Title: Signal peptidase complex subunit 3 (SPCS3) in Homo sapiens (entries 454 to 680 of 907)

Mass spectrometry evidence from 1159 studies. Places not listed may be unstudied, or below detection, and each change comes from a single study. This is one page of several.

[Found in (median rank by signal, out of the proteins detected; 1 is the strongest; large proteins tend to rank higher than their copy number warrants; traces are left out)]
  mitral valve [rank 1500 of 3000 (1 study)]
  SKM-1 cells [rank 2200 of 6000 (1 study)]
  H4 neuroglioma cells [rank 1700 of 3500 (1 study)]
  KM12 cells [rank 2100 of 5500 (2 studies, 1500 to 2700)]
  dermal microvascular endothelial cells [rank 2300 of 6700 (2 studies, 1600 to 3100)]
  1BR3-hTERT cells [rank 2500 of 7400 (1 study)]
  U251 cells [rank 2100 of 5400 (3 studies, 1400 to 2800)]
  OCI-AML2 cells [rank 2100 of 5200 (2 studies, 1300 to 2800)]
  epithelium overlying fibroblastic foci [rank 1400 of 2500 (1 study)]
  SCC61 cells [rank 1700 of 3300 (1 study)]
  SNU-C5 cells (Homo sapiens with Escherichia coli) [rank 2800 of 9100 (1 study)]
  DKFZ-BT40 cells [rank 2200 of 5600 (1 study)]
  KMS-34 cells [rank 2000 of 4700 (1 study)]
  HepAD38 cells [rank 1900 of 4400 (1 study)]
  coronary artery endothelial cells [rank 2000 of 4800 (2 studies, 1400 to 2600)]
  skeletal muscle myotubes [rank 1700 of 3400 (2 studies, 1500 to 1900)]
  HPAC cells [rank 2300 of 6100 (1 study)]
  786-O cells [rank 1400 of 2200 (1 study)]
  cardiac organoids [rank 2100 of 5200 (2 studies, 1800 to 2400)]
  SNU-C5 cells [rank 2600 of 8000 (1 study)]
  Ishikawa cells [rank 2100 of 5400 (2 studies, 1400 to 2900)]
  A549-ACE2 cells (Homo sapiens with Severe acute respiratory syndrome coronavirus 2) [rank 2200 of 5700 (3 studies, 2100 to 2500)]
  small airway [rank 1500 of 2600 (1 study)]
  MO3.13 cells [rank 1700 of 3200 (1 study)]
  umbilical cord blood [rank 1400 of 2200 (1 study)]
  enteroids [rank 2400 of 6300 (1 study)]
  JeKo-1 cells [rank 2200 of 5500 (1 study)]
  KM12C cells [rank 2400 of 6800 (1 study)]
  SET-2 cells [rank 2300 of 5900 (1 study)]
  neural stem cell spheroids [rank 1500 of 2600 (1 study)]
  pancreatic neuroendocrine neoplasm [rank 2500 of 7000 (1 study)]
  SW1710 cells [rank 1500 of 2500 (1 study)]
  PL45 cells [rank 1500 of 2500 (1 study)]
  WaGa cells (Homo sapiens with Merkel cell polyomavirus) [rank 1900 of 4200 (1 study)]
  lymph node [rank 1300 of 2000 (1 study)]
  SK-MEL-28 cells [rank 2500 of 7000 (2 studies, 1100 to 3900)]
  MKL-1 cells (Homo sapiens with Merkel cell polyomavirus) [rank 1900 of 3900 (1 study)]
  ReN-derived astrocytes [rank 1500 of 2300 (1 study)]
  fibroblastic foci [rank 1600 of 2700 (1 study)]
  MKN cells [rank 1400 of 2200 (1 study)]
  alveolar type 2 epithelial cells [rank 1500 of 2600 (1 study)]
  testis [rank 2300 of 5700 (1 study)]
  NT2-D1 cells [rank 2100 of 4800 (1 study)]
  Kasumi-1 cells [rank 2200 of 5200 (2 studies)]
  pancreatic stellate cells [rank 2000 of 4200 (1 study)]
  olfactory bulb [rank 1800 of 3300 (1 study)]
  A673 cells [rank 2400 of 5900 (2 studies, 2300 to 2500)]
  retinal pigment epithelium [rank 2600 of 7100 (1 study)]
  BJ-5ta cells [rank 2500 of 6400 (1 study)]
  iPSC-derived myoblasts [rank 2300 of 5700 (1 study)]
  ERα-CALUX cells [rank 2100 of 4700 (1 study)]
  Hep3B2.1-7 cells [rank 2500 of 6600 (1 study)]
  myocardium [rank 2400 of 6000 (1 study)]
  KG-1a cells [rank 2400 of 6000 (1 study)]
  iris [rank 1600 of 2800 (1 study)]
  endometrium [rank 2000 of 4000 (1 study)]
  Burkitt lymphoma tumor [rank 2200 of 4900 (1 study)]
  bone marrow mesenchymal stem cells [rank 2300 of 5500 (2 studies, 1300 to 3400)]
  EOL-1 cells [rank 2400 of 5900 (1 study)]
  patient-derived glioblastoma cells [rank 2000 of 4100 (1 study)]
  A-498 cells [rank 2300 of 5300 (2 studies, 2100 to 2500)]
  OCI-AML5 cells [rank 2400 of 5900 (1 study)]
  brainstem organoids [rank 1700 of 3000 (1 study)]
  PSN1 cells [rank 3000 of 8900 (1 study)]
  aortic valve [rank 2000 of 3800 (1 study)]
  PC-3 and PC-3M cells [rank 1600 of 2600 (1 study)]
  brainstem [rank 2000 of 4000 (1 study)]
  Ewing sarcoma cells [rank 2700 of 7300 (1 study)]
  HFE145 cells [rank 1600 of 2400 (1 study)]
  dentate gyrus [rank 2300 of 4900 (1 study)]
  peripheral blood leukocytes [rank 2100 of 4100 (1 study)]
  T-ALL cells [rank 2800 of 7500 (1 study)]
  cerebral cortex [rank 2500 of 6100 (2 studies, 1800 to 3300)]
  Caki-2 cells [rank 1900 of 3300 (1 study)]
  CHLA-266 cells [rank 1700 of 2700 (1 study)]
  regulatory T cells [rank 1800 of 3100 (1 study)]
  fibroblasts (Homo sapiens with human cytomegalovirus) [rank 2700 of 6600 (1 study)]
  cervical squamous cell carcinoma cells [rank 2600 of 6300 (1 study)]
  trophectoderm stem cells [rank 1800 of 3000 (1 study)]
  SK-BR-3 cells [rank 2200 of 4400 (2 studies, 2000 to 2400)]
  SIG-M5 cells [rank 2500 of 5800 (1 study)]
  nasal epithelium ALI culture (Homo sapiens with Severe acute respiratory syndrome coronavirus 2) [rank 2200 of 4300 (1 study)]
  pericytes [rank 2700 of 6500 (1 study)]
  SUP-T1 cells [rank 1700 of 2700 (2 studies, 1300 to 2200)]
  SK-N-SH cells (Homo sapiens with Japanese encephalitis virus) [rank 1900 of 3200 (1 study)]
  2102Ep cells [rank 1900 of 3200 (1 study)]
  U-87 MG cells [rank 2400 of 5200 (4 studies, 810 to 3600)]
  pelvis bone marrow [rank 2500 of 5500 (1 study)]
  MOLT-4 cells [rank 2600 of 6100 (1 study)]
  lung microvascular endothelial cells [rank 2300 of 4600 (1 study)]
  endothelial cells [rank 2200 of 4300 (1 study)]
  temporal cortex [rank 2300 of 4800 (2 studies, 2000 to 2600)]
  HFFF-TERT fibroblasts (Homo sapiens with Human betaherpesvirus 5) [rank 2800 of 7000 (2 studies, 1400 to 4200)]
  esophageal epithelium [rank 1700 of 2500 (1 study)]
  A1847 cells [rank 2200 of 4400 (1 study)]
  soleus muscle [rank 2300 of 4700 (2 studies, 2200 to 2400)]
  ME-1 cells [rank 2600 of 5800 (1 study)]
  LOUCY cells [rank 2000 of 3600 (1 study)]
  right atrial appendage [rank 2100 of 3900 (1 study)]
  HBEC3-KT cells [rank 2300 of 4600 (1 study)]
  Huh7 cells (Homo sapiens with SARS coronavirus) [rank 2700 of 6500 (1 study)]
  proximal tubular epithelial cells [rank 2700 of 6400 (1 study)]
  H226 cells [rank 1900 of 3100 (1 study)]
  SeAx cells [rank 2000 of 3500 (1 study)]
  VM-Cub-1 cells [rank 1700 of 2400 (1 study)]
  KG-1 cells [rank 2600 of 6000 (1 study)]
  skeletal muscle [rank 2000 of 3600 (4 studies, 1400 to 2600)]
  cancer-associated fibroblasts [rank 2800 of 6700 (2 studies, 2200 to 3400)]
  interventricular septum [rank 2500 of 5400 (1 study)]
  HSB-2 cells [rank 2000 of 3300 (1 study)]
  MDA-MB-468 cells [rank 2600 of 5600 (5 studies, 2000 to 3000)]
  Caki-1 cells [rank 2000 of 3400 (1 study)]
  KM12L4a cells [rank 2600 of 5600 (1 study)]
  iPS cells [rank 2200 of 3800 (4 studies, 1600 to 2500)]
  ALL-SIL cells [rank 2000 of 3300 (1 study)]
  KARPAS-45 cells [rank 2000 of 3400 (1 study)]
  nasal mucosa [rank 2200 of 4000 (1 study)]
  left ventricle [rank 2800 of 6200 (3 studies, 2300 to 3200)]
  GAMG cells [rank 2900 of 7000 (2 studies, 2900 to 3000)]
  iPSC-derived neuronal cells [rank 3100 of 7600 (1 study)]
  MOLT-16 cells [rank 2000 of 3400 (1 study)]
  B cells [rank 2300 of 4400 (2 studies, 730 to 3900)]
  hTERT RPE-1 cells [rank 3000 of 7100 (3 studies, 1500 to 3100)]
  colon submucosa/wall [rank 1900 of 3000 (1 study)]
  internal thoracic artery endothelial cells [rank 2000 of 3000 (1 study)]
  breast [rank 2900 of 6600 (2 studies, 2100 to 3700)]
  nasal epithelium ALI culture [rank 2300 of 4300 (1 study)]
  CCRF-CEM cells [rank 2200 of 3600 (1 study)]
  A549 cells (Homo sapiens with Influenza B virus) [rank 2600 of 5300 (1 study)]
  HPB-ALL cells [rank 2000 of 3200 (1 study)]
  Ramos cells [rank 2900 of 6600 (3 studies, 2000 to 3300)]
  blastocyst [rank 2700 of 5800 (1 study)]
  lymphoblastoid cells [rank 2200 of 3600 (2 studies, 1800 to 2600)]
  U1 cells (Homo sapiens with Human immunodeficiency virus 1) [rank 2900 of 6400 (1 study)]
  SK-N-SH cells [rank 2100 of 3300 (1 study)]
  SQ20B cells [rank 2100 of 3200 (1 study)]
  SCC-25 cells [rank 2100 of 3300 (1 study)]
  SK-N-SH cells (Homo sapiens with West Nile virus) [rank 2100 of 3200 (1 study)]
  A549 cells (Homo sapiens with Human adenovirus C serotype 5) [rank 2800 of 5600 (1 study)]
  heart [rank 2400 of 4200 (3 studies, 660 to 3100)]
  tumor pericytes [rank 2800 of 5600 (1 study)]
  heart left ventricle [rank 3000 of 6800 (2 studies, 2600 to 3500)]
  ECRF24 cells [rank 2100 of 3300 (1 study)]
  CA1 region of hippocampus [rank 2700 of 5300 (1 study)]
  BT-20 cells [rank 2900 of 6000 (2 studies, 1000 to 4700)]
  LNCaP AI cells [rank 3100 of 6700 (1 study)]
  kidney cortex [rank 2900 of 6200 (1 study)]
  LS180 cells [rank 3900 of 11000 (1 study)]
  Tig120 fibroblasts [rank 2200 of 3500 (1 study)]
  HK-2 cells [rank 2600 of 4600 (2 studies, 2100 to 3100)]
  GP2d cells [rank 3000 of 6200 (1 study)]
  dental pulp stem cells [rank 2500 of 4400 (1 study)]
  mammary xenograft tumor (Homo sapiens with Mus musculus) [rank 3400 of 8100 (1 study)]
  midbrain organoids [rank 3000 of 6300 (1 study)]
  PeTa cells [rank 2300 of 3700 (1 study)]
  MCF7-TR cells [rank 2100 of 3100 (1 study)]
  osteoblasts [rank 3200 of 7100 (1 study)]
  fibroblasts (Homo sapiens with Murine respirovirus) [rank 3300 of 7300 (1 study)]
  SK-N-BE(2) cells (Homo sapiens with Human alphaherpesvirus 3) [rank 2900 of 5600 (1 study)]
  SNU-423 cells [rank 3100 of 6600 (1 study)]
  HFFF-TERT fibroblasts (Homo sapiens with Vaccinia virus) [rank 3200 of 6900 (2 studies, 1900 to 4500)]
  synovial fibroblasts [rank 3000 of 6000 (1 study)]
  patient-derived tumoroids [rank 3100 of 6600 (1 study)]
  brain [rank 2900 of 5500 (2 studies, 1700 to 4000)]
  intestinal epithelial cell monolayers [rank 2900 of 5500 (1 study)]
  pericytes (Homo sapiens with Human immunodeficiency virus 1 with Severe acute respiratory syndrome coronavirus 2) [rank 3100 of 6500 (1 study)]
  Ewing sarcoma xenograft tumors (Homo sapiens with Mus musculus) [rank 2900 of 5600 (1 study)]
  HFFF-TERT fibroblasts [rank 3200 of 6900 (2 studies, 1900 to 4600)]
  KYSE-270 cells [rank 3600 of 8300 (1 study)]
  Caco-2 cells (Homo sapiens with Severe acute respiratory syndrome coronavirus 2) [rank 2900 of 5200 (3 studies, 2500 to 3500)]
  EGI-1 cells [rank 3000 of 5800 (1 study)]
  high-grade glioma [rank 2700 of 4600 (1 study)]
  acute myeloid leukemia cells [rank 2600 of 4300 (1 study)]
  ovarian carcinoma [rank 2600 of 4400 (1 study)]
  pancreatic cancer cell lines [rank 2400 of 3500 (1 study)]
  pericytes (Homo sapiens with Severe acute respiratory syndrome coronavirus 2) [rank 3200 of 6500 (1 study)]
  PEER cells [rank 2300 of 3400 (1 study)]
  D283 Med cells [rank 3900 of 9600 (1 study)]
  BT-549 cells [rank 3400 of 7000 (3 studies, 220 to 3400)]
  RPTEC/TERT1 cells [rank 2600 of 4000 (1 study)]
  Caco-2 cells [rank 2800 of 4900 (4 studies, 2500 to 3100)]
  LM2 cells [rank 3500 of 7400 (1 study)]
  HFFF-TERT fibroblasts (Homo sapiens with human cytomegalovirus) [rank 3500 of 7300 (1 study)]
  luminal progenitor cells [rank 3200 of 5800 (1 study)]
  iPSC-derived retinal pigment epithelium [rank 3600 of 7600 (1 study)]
  vertebra bone marrow [rank 3100 of 5400 (1 study)]
  A549 cells (Homo sapiens with Severe acute respiratory syndrome coronavirus 2) [rank 3200 of 6000 (2 studies, 2700 to 3700)]
  OCI-Ly1 cells [rank 3700 of 7900 (1 study)]
  esophagus [rank 2900 of 4600 (4 studies, 960 to 4000)]
  synovial membrane [rank 3500 of 7000 (1 study)]
  JJN-3 cells [rank 3900 of 8400 (1 study)]
  CD34+ bone marrow cells [rank 2700 of 4100 (1 study)]
  RKO cells [rank 3200 of 5600 (8 studies, middle half 2500 to 3500)]
  LM3 cells [rank 3100 of 5300 (1 study)]
  urothelial cells [rank 3700 of 7500 (1 study)]
  MCF7 and T47D cells [rank 3700 of 7400 (1 study)]
  1321N1 cells [rank 4500 of 11000 (1 study)]
  hESC-derived organoids [rank 3600 of 7200 (1 study)]
  urothelial cells (Homo sapiens with BK polyomavirus) [rank 3800 of 7500 (1 study)]
  AsPC-1 cells [rank 3600 of 6700 (1 study)]
  RS4;11 cells [rank 3300 of 5800 (1 study)]
  BeWo b30 cells [rank 2700 of 4000 (1 study)]
  choroid plexus organoids [rank 3500 of 6300 (1 study)]
  embryoid bodies [rank 3800 of 7200 (1 study)]
  tumor [rank 3500 of 6200 (1 study)]
  SK-N-SH cells (Homo sapiens with Severe acute respiratory syndrome coronavirus 2) [rank 3100 of 4600 (1 study)]
  cancer cell lines [rank 3700 of 6600 (1 study)]
  ovarian clear cell carcinoma cells [rank 3500 of 6100 (1 study)]
  T2 cells [rank 3100 of 4700 (1 study)]
  lentoid bodies [rank 4300 of 8700 (1 study)]
  AC16 cells (Homo sapiens with Severe acute respiratory syndrome coronavirus 2) [rank 3100 of 4400 (1 study)]
  osteosarcoma cells [rank 3900 of 7100 (1 study)]
  cultured breast cell line [rank 3900 of 6900 (1 study)]
  HaCaT cells (Homo sapiens with Human alphaherpesvirus 1) [rank 3500 of 5800 (1 study)]
  mesangial cells [rank 3900 of 6800 (1 study)]
  renal proximal tubular epithelial cells (Homo sapiens with BK polyomavirus) [rank 4100 of 7500 (1 study)]
  entorhinal cortex [rank 3300 of 4800 (1 study)]
  renal proximal tubular epithelial cells [rank 4100 of 7500 (1 study)]
  HUVEC-CS cells [rank 3700 of 5900 (1 study)]
  right atrium [rank 3500 of 5300 (1 study)]
  bronchial epithelial cells (Homo sapiens with Severe acute respiratory syndrome-related coronavirus) [rank 3500 of 5400 (1 study)]
  A549-hACE2 cells (Homo sapiens with Severe acute respiratory syndrome coronavirus 2) [rank 4000 of 6700 (1 study)]
  RC-K8 cells [rank 4300 of 7800 (1 study)]
  giant cell tumor of bone cells [rank 4100 of 7000 (1 study)]
  A549-hACE2 cells [rank 4000 of 6700 (1 study)]
  HCCLM3 cells [rank 3800 of 5800 (1 study)]
  GSC456 glioblastoma stem cells [rank 4200 of 7000 (1 study)]